rbm-12 (RNA Binding Motif protein homolog), Caenorhabditis elegans [Q9U304]

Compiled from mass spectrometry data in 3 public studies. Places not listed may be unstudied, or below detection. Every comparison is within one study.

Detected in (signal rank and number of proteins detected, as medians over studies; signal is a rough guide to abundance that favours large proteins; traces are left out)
whole animal: rank 3600 of 6000 (1 study)

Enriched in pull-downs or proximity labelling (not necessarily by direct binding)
DAF-16::TurboID pull-down in daf-2(e1370) vs control line pull-down — streptavidin pull-downs of biotinylated proteins from whole Caenorhabditis elegans animals — 29x (n=3)
TurboID::PRG-1 pull-down vs TurboID::PIE-1 3'UTR control — TurboID proximity-labelling pull-downs from adult Caenorhabditis elegans — 2.5x (n=3)